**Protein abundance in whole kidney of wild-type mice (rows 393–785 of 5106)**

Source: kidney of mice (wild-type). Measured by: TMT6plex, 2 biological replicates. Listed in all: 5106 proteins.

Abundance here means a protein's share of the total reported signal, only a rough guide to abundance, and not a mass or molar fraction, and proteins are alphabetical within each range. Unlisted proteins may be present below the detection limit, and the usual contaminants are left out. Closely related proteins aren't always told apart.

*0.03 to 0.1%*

| Symbol | Description |
| --- | --- |
| Aadac | Arylacetamide deacetylase |
| Aars1 | Alanine--tRNA ligase, cytoplasmic |
| Abcg2 | Broad substrate specificity ATP-binding cassette transporter ABCG2 |
| Acad11 | Acyl-CoA dehydrogenase family member 11 |
| Ace2 | Angiotensin-converting enzyme 2 |
| Acmsd | 2-amino-3-carboxymuconate-6-semialdehyde decarboxylase |
| Acox3 | Peroxisomal acyl-coenzyme A oxidase 3 |
| Acp6 | Lysophosphatidic acid phosphatase type 6 |
| Acsf2 | Medium-chain acyl-CoA ligase ACSF2, mitochondrial |
| Acsm5 | Acyl-coenzyme A synthetase ACSM5, mitochondrial |
| Acss2 | Acetyl-coenzyme A synthetase, cytoplasmic |
| Actn1 | Alpha-actinin-1 |
| Actr2 | Actin-related protein 2 |
| Acy3 | N-acyl-aromatic-L-amino acid amidohydrolase (carboxylate-forming) |
| Acyp1 | Acylphosphatase-1 |
| Add1 | Alpha-adducin |
| Adhfe1 | Hydroxyacid-oxoacid transhydrogenase, mitochondrial |
| Afg3l2 | Mitochondrial inner membrane m-AAA protease component AFG3L2 |
| Agxt2 | Alanine--glyoxylate aminotransferase 2, mitochondrial |
| Ak2 | Adenylate kinase 2, mitochondrial |
| Ak4 | Adenylate kinase 4, mitochondrial |
| Akr1c21 | Aldo-keto reductase family 1 member C21 |
| Aldh3a2 | Aldehyde dehydrogenase family 3 member A2 |
| Aldh5a1 | Succinate-semialdehyde dehydrogenase, mitochondrial |
| Amt | Aminomethyltransferase, mitochondrial |
| Anxa11 | Annexin A11 |
| Anxa7 | Annexin A7 |
| Ap1b1 | AP-1 complex subunit beta-1 |
| Ap1g1 | AP-1 complex subunit gamma-1 |
| Ap1m1 | AP-1 complex subunit mu-1 |
| Ap2a1 | AP-2 complex subunit alpha-1 |
| Ap2m1 | AP-2 complex subunit mu |
| Ap3m1 | AP-3 complex subunit mu-1 |
| Apmap | Adipocyte plasma membrane-associated protein |
| Arcn1 | Coatomer subunit delta |
| Arpc1a | Actin-related protein 2/3 complex subunit 1A |
| Arpc1b | Actin-related protein 2/3 complex subunit 1B |
| Arpc3 | Actin-related protein 2/3 complex subunit 3 |
| As3mt | Arsenite methyltransferase |
| Aspa | Aspartoacylase |
| Asph | Aspartyl/asparaginyl beta-hydroxylase |
| Atad3a | ATPase family AAA domain-containing protein 3A |
| Atic | Bifunctional purine biosynthesis protein ATIC |
| Atp2a2 | Sarcoplasmic/endoplasmic reticulum calcium ATPase 2 |
| Atp5mf | ATP synthase F(0) complex subunit f, mitochondrial |
| Atp5mk | ATP synthase F(0) complex subunit k, mitochondrial |
| Atp5pf | ATP synthase peripheral stalk subunit F6, mitochondrial |
| Atp6v0d1 | V-type proton ATPase subunit d 1 |
| Atp6v1d | V-type proton ATPase subunit D |
| Atp6v1e1 | V-type proton ATPase subunit E 1 |
| Bckdha | 2-oxoisovalerate dehydrogenase subunit alpha, mitochondrial |
| Blmh | Bleomycin hydrolase |
| Blvra | Biliverdin reductase A |
| Bzw1 | eIF5-mimic protein 2 |
| C1qbp | Complement component 1 Q subcomponent-binding protein, mitochondrial |
| C3 | Complement C3 |
| Cap1 | Adenylyl cyclase-associated protein 1 |
| Capn2 | Calpain-2 catalytic subunit |
| Caprin1 | Caprin-1 |
| Cct6a | T-complex protein 1 subunit zeta |
| Cda | Cytidine deaminase |
| Chchd3 | MICOS complex subunit Mic19 |
| Cisd1 | CDGSH iron-sulfur domain-containing protein 1 |
| Ckmt1 | Creatine kinase U-type, mitochondrial |
| Clic1 | Chloride intracellular channel protein 1 |
| Clint1 | Clathrin interactor 1 |
| Cluh | Clustered mitochondria protein homolog |
| Cmbl | Carboxymethylenebutenolidase homolog |
| Cmpk1 | UMP-CMP kinase |
| Coa3 | Cytochrome c oxidase assembly factor 3 homolog, mitochondrial |
| Comt | Catechol O-methyltransferase |
| Copb1 | Coatomer subunit beta |
| Copb2 | Coatomer subunit beta' |
| Copg1 | Coatomer subunit gamma-1 |
| Cops2 | COP9 signalosome complex subunit 2 |
| Cox7a2 | Cytochrome c oxidase subunit 7A2, mitochondrial |
| Crat | Carnitine O-acetyltransferase |
| Cryab | Alpha-crystallin B chain |
| Cryzl2 | Quinone oxidoreductase-like protein 2 |
| Ctnna1 | Catenin alpha-1 |
| Ctnnb1 | Catenin beta-1 |
| Ctsa | Lysosomal protective protein |
| Ctsb | Cathepsin B |
| Cyb5a | Cytochrome b5 |
| Cyb5r3 | NADH-cytochrome b5 reductase 3 |
| Cyp2d26 | Cytochrome P450 2D26 |
| Cyp2j5 | Cytochrome P450 2J5 |
| Cyp4a14 | Cytochrome P450 4A14 |
| Dao | D-amino-acid oxidase |
| Dctn1 | Dynactin subunit 1 |
| Dcxr | L-xylulose reductase |
| Ddost | Dolichyl-diphosphooligosaccharide--protein glycosyltransferase 48 kDa subunit |
| Ddt | D-dopachrome decarboxylase |
| Ddx5 | Probable ATP-dependent RNA helicase DDX5 |
| Dhrs1 | Dehydrogenase/reductase SDR family member 1 |
| Dhx15 | ATP-dependent RNA helicase DHX15 |
| Dmgdh | Dimethylglycine dehydrogenase, mitochondrial |
| Dnpep | Aspartyl aminopeptidase |
| Dpep1 | Dipeptidase 1 |
| Dpp3 | Dipeptidyl peptidase 3 |
| Dpysl2 | Dihydropyrimidinase-related protein 2 |
| Dync1li1 | Cytoplasmic dynein 1 light intermediate chain 1 |
| Ech1 | Delta(3,5)-Delta(2,4)-dienoyl-CoA isomerase, mitochondrial |
| Eci1 | Enoyl-CoA delta isomerase 1, mitochondrial |
| Eef1b | Elongation factor 1-beta |
| Ehd1 | EH domain-containing protein 1 |
| Ehd4 | EH domain-containing protein 4 |
| Eif2s1 | Eukaryotic translation initiation factor 2 subunit 1 |
| Eif2s2 | Eukaryotic translation initiation factor 2 subunit 2 |
| Eif3b | Eukaryotic translation initiation factor 3 subunit B |
| Eif3c | Eukaryotic translation initiation factor 3 subunit C |
| Eif3e | Eukaryotic translation initiation factor 3 subunit E |
| Eif4a1 | Eukaryotic initiation factor 4A-I |
| Eif4a3 | Eukaryotic initiation factor 4A-III |
| Eif5a | Eukaryotic translation initiation factor 5A-1 |
| Elob | Elongin-B |
| Entpd5 | Ectonucleoside triphosphate diphosphohydrolase 5 |
| Ephx1 | Epoxide hydrolase 1 |
| Erlin2 | Erlin-2 |
| Erp29 | Endoplasmic reticulum resident protein 29 |
| Etf1 | Eukaryotic peptide chain release factor subunit 1 |
| Fabp3 | Fatty acid-binding protein, heart |
| Fahd1 | Oxaloacetate tautomerase FAHD1, mitochondrial |
| Fahd2a | Oxaloacetate tautomerase Fahd2a, mitochondrial |
| Farsb | Phenylalanine--tRNA ligase beta subunit |
| Fggy | FGGY carbohydrate kinase domain-containing protein |
| Fkbp4 | Peptidyl-prolyl cis-trans isomerase FKBP4 |
| Fmo2 | Dimethylaniline monooxygenase [N-oxide-forming] 2 |
| Folh1 | Glutamate carboxypeptidase 2 |
| Fundc2 | FUN14 domain-containing protein 2 |
| Fus | RNA-binding protein FUS |
| Galm | Galactose mutarotase |
| Gars1 | Glycine--tRNA ligase |
| Gclc | Glutamate--cysteine ligase catalytic subunit |
| Gcn1 | Stalled ribosome sensor GCN1 |
| Get3 | ATPase GET3 |
| Gfm1 | Elongation factor G, mitochondrial |
| Gldc | Glycine dehydrogenase (decarboxylating), mitochondrial |
| Glg1 | Golgi apparatus protein 1 |
| Glrx3 | Glutaredoxin-3 |
| Glul | Glutamine synthetase |
| Gnpda1 | Glucosamine-6-phosphate deaminase 1 |
| Gpd1l | Glycerol-3-phosphate dehydrogenase 1-like protein |
| Gpd2 | Glycerol-3-phosphate dehydrogenase, mitochondrial |
| Gpx3 | Glutathione peroxidase 3 |
| Gpx4 | Phospholipid hydroperoxide glutathione peroxidase GPX4 |
| Grpel1 | GrpE protein homolog 1, mitochondrial |
| Gsn | Gelsolin |
| Gsr | Glutathione reductase, mitochondrial |
| Gstk1 | Glutathione S-transferase kappa 1 |
| Gstm2 | Glutathione S-transferase Mu 2 |
| Gsto1 | Glutathione S-transferase omega-1 |
| Gstt1 | Glutathione S-transferase theta-1 |
| Gstz1 | Maleylacetoacetate isomerase |
| H1-0 | Histone H1.0 |
| H1-2 | Histone H1.2 |
| H4c1 | Histone H4 |
| H6pd | GDH/6PGL endoplasmic bifunctional protein |
| Haao | 3-hydroxyanthranilate 3,4-dioxygenase |
| Hacl1 | 2-hydroxyacyl-CoA lyase 1 |
| Hao2 | 2-Hydroxyacid oxidase 2 |
| Hars1 | Histidine--tRNA ligase, cytoplasmic |
| Hbb-b1 | Hemoglobin subunit beta-1 |
| Hdgf | Hepatoma-derived growth factor |
| Hexb | Beta-hexosaminidase subunit beta |
| Hibadh | 3-hydroxyisobutyrate dehydrogenase, mitochondrial |
| Hint1 | Adenosine 5'-monophosphoramidase HINT1 |
| Hmgb1 | High mobility group protein B1 |
| Hmgcl | Hydroxymethylglutaryl-CoA lyase, mitochondrial |
| Hnrnpa1 | Heterogeneous nuclear ribonucleoprotein A1 |
| Hnrnpab | Heterogeneous nuclear ribonucleoprotein A/B |
| Hnrnpl | Heterogeneous nuclear ribonucleoprotein L |
| Hnrnpul2 | Heterogeneous nuclear ribonucleoprotein U-like protein 2 |
| Hoga1 | 4-hydroxy-2-oxoglutarate aldolase, mitochondrial |
| Hp1bp3 | Heterochromatin protein 1-binding protein 3 |
| Hpd | 4-hydroxyphenylpyruvate dioxygenase |
| Hsd11b2 | 11-beta-hydroxysteroid dehydrogenase type 2 |
| Hsd17b11 | Estradiol 17-beta-dehydrogenase 11 |
| Hsdl2 | Hydroxysteroid dehydrogenase-like protein 2 |
| Hspa1a | Heat shock 70 kDa protein 1A |
| Hsph1 | Heat shock protein 105 kDa |
| Hykk | Hydroxylysine kinase |
| Iah1 | Isoamyl acetate-hydrolyzing esterase 1 homolog |
| Iars1 | Isoleucine--tRNA ligase, cytoplasmic |
| Ide | Insulin-degrading enzyme |
| Itga1 | Integrin alpha-1 |
| Itgb1 | Integrin beta-1 |
| Kars1 | Lysine--tRNA ligase |
| Khk | Ketohexokinase |
| Kif5b | Kinesin-1 heavy chain |
| Kpnb1 | Importin subunit beta-1 |
| Krt18 | Keratin, type I cytoskeletal 18 |
| Krt8 | Keratin, type II cytoskeletal 8 |
| Kyat3 | Kynurenine--oxoglutarate transaminase 3 |
| Lactb | Serine beta-lactamase-like protein LACTB, mitochondrial |
| Lactb2 | Endoribonuclease LACTB2 |
| Lamp2 | Lysosome-associated membrane glycoprotein 2 |
| Lcp1 | Plastin-2 |
| Ldhd | Probable D-lactate dehydrogenase, mitochondrial |
| Lgmn | Legumain |
| Lman2 | Vesicular integral-membrane protein VIP36 |
| Mars1 | Methionine--tRNA ligase, cytoplasmic |
| Micos13 | MICOS complex subunit MIC13 |
| Mif | Macrophage migration inhibitory factor |
| Mpc1 | Mitochondrial pyruvate carrier 1 |
| Mpc2 | Mitochondrial pyruvate carrier 2 |
| Mpp1 | 55 kDa erythrocyte membrane protein |
| Mrpl11 | Large ribosomal subunit protein uL11m |
| Msra | Mitochondrial peptide methionine sulfoxide reductase |
| Myh11 | Myosin-11 |
| Mylk | Myosin light chain kinase, smooth muscle |
| Myo7b | Unconventional myosin-VIIb |
| Naga | Alpha-N-acetylgalactosaminidase |
| Nccrp1 | F-box only protein 50 |
| Nceh1 | Neutral cholesterol ester hydrolase 1 |
| Ndufa13 | NADH dehydrogenase [ubiquinone] 1 alpha subcomplex subunit 13 |
| Ndufb4 | NADH dehydrogenase [ubiquinone] 1 beta subcomplex subunit 4 |
| Ndufb5 | NADH dehydrogenase [ubiquinone] 1 beta subcomplex subunit 5, mitochondrial |
| Ndufb6 | NADH dehydrogenase [ubiquinone] 1 beta subcomplex subunit 6 |
| Ndufb7 | NADH dehydrogenase [ubiquinone] 1 beta subcomplex subunit 7 |
| Ndufc2 | NADH dehydrogenase [ubiquinone] 1 subunit C2 |
| Ndufs3 | NADH dehydrogenase [ubiquinone] iron-sulfur protein 3, mitochondrial |
| Ndufs5 | NADH dehydrogenase [ubiquinone] iron-sulfur protein 5 |
| Ndufs6 | NADH dehydrogenase [ubiquinone] iron-sulfur protein 6, mitochondrial |
| Ndufs8 | NADH dehydrogenase [ubiquinone] iron-sulfur protein 8, mitochondrial |
| Ndufv2 | NADH dehydrogenase [ubiquinone] flavoprotein 2, mitochondrial |
| Nipsnap2 | Protein NipSnap homolog 2 |
| Nit2 | Omega-amidase NIT2 |
| Nme2 | Nucleoside diphosphate kinase B |
| Nomo1 | BOS complex subunit NOMO1 |
| Nono | Non-POU domain-containing octamer-binding protein |
| Npl | N-acetylneuraminate lyase |
| Npm1 | Nucleophosmin |
| Nqo1 | NAD(P)H dehydrogenase [quinone] 1 |
| Nsf | Vesicle-fusing ATPase |
| Nucb1 | Nucleobindin-1 |
| Nudt19 | Acyl-coenzyme A diphosphatase NUDT19 |
| Numa1 | Nuclear mitotic apparatus protein 1 |
| Ola1 | Obg-like ATPase 1 |
| Oplah | 5-oxoprolinase |
| Otub1 | Ubiquitin thioesterase OTUB1 |
| Pa2g4 | Proliferation-associated protein 2G4 |
| Pals2 | Protein PALS2 |
| Pdia6 | Protein disulfide-isomerase A6 |
| Pdxk | Pyridoxal kinase |
| Pebp1 | Phosphatidylethanolamine-binding protein 1 |
| Pecr | Peroxisomal trans-2-enoyl-CoA reductase |
| Pepd | Xaa-Pro dipeptidase |
| Pfkl | ATP-dependent 6-phosphofructokinase, liver type |
| Pfkm | ATP-dependent 6-phosphofructokinase, muscle type |
| Pfkp | ATP-dependent 6-phosphofructokinase, platelet type |
| Pfn1 | Profilin-1 |
| Pgam1 | Phosphoglycerate mutase 1 |
| Pgls | 6-phosphogluconolactonase |
| Picalm | Phosphatidylinositol-binding clathrin assembly protein |
| Pklr | Pyruvate kinase PKLR |
| Plpbp | Pyridoxal phosphate homeostasis protein |
| Pls3 | Plastin-3 |
| Pmm2 | Phosphomannomutase 2 |
| Pnp | Purine nucleoside phosphorylase |
| Podxl | Podocalyxin |
| Ppa1 | Inorganic pyrophosphatase |
| Ppp2r1a | Serine/threonine-protein phosphatase 2A 65 kDa regulatory subunit A alpha isoform |
| Prdx3 | Thioredoxin-dependent peroxide reductase, mitochondrial |
| Prep | Prolyl endopeptidase |
| Prkcsh | Glucosidase 2 subunit beta |
| Prodh | Proline dehydrogenase 1, mitochondrial |
| Prodh2 | Hydroxyproline dehydrogenase |
| Prpf8 | Pre-mRNA-processing-splicing factor 8 |
| Prxl2a | Peroxiredoxin-like 2A |
| Psap | Prosaposin |
| Psma1 | Proteasome subunit alpha type-1 |
| Psma3 | Proteasome subunit alpha type-3 |
| Psma4 | Proteasome subunit alpha type-4 |
| Psmb1 | Proteasome subunit beta type-1 |
| Psmb5 | Proteasome subunit beta type-5 |
| Psmb7 | Proteasome subunit beta type-7 |
| Psmc4 | 26S proteasome regulatory subunit 6B |
| Psmd1 | 26S proteasome non-ATPase regulatory subunit 1 |
| Psmd11 | 26S proteasome non-ATPase regulatory subunit 11 |
| Psmd12 | 26S proteasome non-ATPase regulatory subunit 12 |
| Psmd13 | 26S proteasome non-ATPase regulatory subunit 13 |
| Psmd2 | 26S proteasome non-ATPase regulatory subunit 2 |
| Psmd3 | 26S proteasome non-ATPase regulatory subunit 3 |
| Psmd5 | 26S proteasome non-ATPase regulatory subunit 5 |
| Psmd6 | 26S proteasome non-ATPase regulatory subunit 6 |
| Psme1 | Proteasome activator complex subunit 1 |
| Ptges2 | Prostaglandin E synthase 2 |
| Ptgr2 | Prostaglandin reductase 2 |
| Pura | Transcriptional activator protein Pur-alpha |
| Purb | Transcriptional regulator protein Pur-beta |
| Pygb | Glycogen phosphorylase, brain form |
| Pygl | Glycogen phosphorylase, liver form |
| Qars1 | Glutamine--tRNA ligase |
| Rab14 | Ras-related protein Rab-14 |
| Rab7a | Ras-related protein Rab-7a |
| Ran | GTP-binding nuclear protein Ran |
| Rbbp9 | Serine hydrolase RBBP9 |
| Retsat | All-trans-retinol 13,14-reductase |
| Rnaset2a | Ribonuclease T2-A |
| Rnh1 | Ribonuclease inhibitor |
| Rnpep | Aminopeptidase B |
| Rpl10a | Large ribosomal subunit protein uL1 |
| Rpl13 | Large ribosomal subunit protein eL13 |
| Rpl15 | Large ribosomal subunit protein eL15 |
| Rpl17 | Large ribosomal subunit protein uL22 |
| Rpl18 | Large ribosomal subunit protein eL18 |
| Rpl18a | Large ribosomal subunit protein eL20 |
| Rpl23a | Large ribosomal subunit protein uL23 |
| Rpl24 | Large ribosomal subunit protein eL24 |
| Rpl27 | Large ribosomal subunit protein eL27 |
| Rpl32 | Large ribosomal subunit protein eL32 |
| Rpl5 | Large ribosomal subunit protein uL18 |
| Rpl7a | Large ribosomal subunit protein eL8 |
| Rpl8 | Large ribosomal subunit protein uL2 |
| Rpl9 | Large ribosomal subunit protein uL6 |
| Rplp2 | Large ribosomal subunit protein P2 |
| Rpn2 | Dolichyl-diphosphooligosaccharide--protein glycosyltransferase subunit 2 |
| Rps12 | Small ribosomal subunit protein eS12 |
| Rps13 | Small ribosomal subunit protein uS15 |
| Rps16 | Small ribosomal subunit protein uS9 |
| Rps18 | Small ribosomal subunit protein uS13 |
| Rps19 | Small ribosomal subunit protein eS19 |
| Rps25 | Small ribosomal subunit protein eS25 |
| Rps7 | Small ribosomal subunit protein eS7 |
| Rps8 | Small ribosomal subunit protein eS8 |
| Rpsa | Small ribosomal subunit protein uS2 |
| Rrbp1 | Ribosome-binding protein 1 |
| Rtcb | RNA-splicing ligase RtcB homolog |
| Sacm1l | Phosphatidylinositol-3-phosphatase SAC1 |
| Samd9l | Sterile alpha motif domain-containing protein 9-like |
| Sec31a | Protein transport protein Sec31A |
| Selenbp1 | Methanethiol oxidase |
| Sephs2 | Selenide, water dikinase 2 |
| Septin2 | Septin-2 |
| Septin7 | Septin-7 |
| Serpinb6 | Serpin B6 |
| Serpinh1 | Serpin H1 |
| Set | Protein SET |
| Sf3b3 | Splicing factor 3B subunit 3 |
| Sfpq | Splicing factor, proline- and glutamine-rich |
| Sfxn1 | Sideroflexin-1 |
| Slc12a3 | Solute carrier family 12 member 3 |
| Slc22a8 | Organic anion transporter 3 |
| Slc3a1 | Amino acid transporter heavy chain SLC3A1 |
| Slc5a2 | Sodium/glucose cotransporter 2 |
| Snrnp200 | U5 small nuclear ribonucleoprotein 200 kDa helicase |
| Snx1 | Sorting nexin-1 |
| Snx2 | Sorting nexin-2 |
| Snx5 | Sorting nexin-5 |
| Snx6 | Sorting nexin-6 |
| Spr | Sepiapterin reductase |
| Sqor | Sulfide:quinone oxidoreductase, mitochondrial |
| Sri | Sorcin |
| Srsf1 | Serine/arginine-rich splicing factor 1 |
| Suox | Sulfite oxidase, mitochondrial |
| Tagln | Transgelin |
| Tardbp | TAR DNA-binding protein 43 |
| Tfam | Transcription factor A, mitochondrial |
| Tgm2 | Protein-glutamine gamma-glutamyltransferase 2 |
| Tln2 | Talin-2 |
| Tomm70 | Mitochondrial import receptor subunit TOM70 |
| Tpm3 | Tropomyosin alpha-3 chain |
| Tpm4 | Tropomyosin alpha-4 chain |
| Tpp1 | Tripeptidyl-peptidase 1 |
| Tpr | Nucleoprotein TPR |
| Tpt1 | Translationally-controlled tumor protein |
| Trim28 | Transcription intermediary factor 1-beta |
| Tsfm | Elongation factor Ts, mitochondrial |
| Ttc38 | Tetratricopeptide repeat protein 38 |
| Txndc17 | Thioredoxin domain-containing protein 17 |
| Ube2n | Ubiquitin-conjugating enzyme E2 N |
| Ugdh | UDP-glucose 6-dehydrogenase |
| Uggt1 | UDP-glucose:glycoprotein glucosyltransferase 1 |
| Ugp2 | UTP--glucose-1-phosphate uridylyltransferase |
| Ugt1a7 | UDP-glucuronosyltransferase 1A7 |
| Ugt3a2 | UDP-glucuronosyltransferase 3A2 |
| Umod | Uromodulin |
| Uqcrfs1 | Cytochrome b-c1 complex subunit Rieske, mitochondrial |
| Uqcrh | Cytochrome b-c1 complex subunit 6, mitochondrial |
| Uso1 | General vesicular transport factor p115 |
| Usp5 | Ubiquitin carboxyl-terminal hydrolase 5 |
| Usp9x | Ubiquitin carboxyl-terminal hydrolase 9X |
| Vars1 | Valine--tRNA ligase |
| Vdac3 | Non-selective voltage-gated ion channel VDAC3 |
| Vps29 | Vacuolar protein sorting-associated protein 29 |
| Vps35 | Vacuolar protein sorting-associated protein 35 |
| Vwa5a | von Willebrand factor A domain-containing protein 5A |
| Xpo1 | Exportin-1 |
| Yars1 | Tyrosine--tRNA ligase, cytoplasmic |
| Ywhaq | 14-3-3 protein theta |

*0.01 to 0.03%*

| Gene | Protein |
| --- | --- |
| Csrp1 | Cysteine and glycine-rich protein 1 |
| Emc1 | ER membrane protein complex subunit 1 |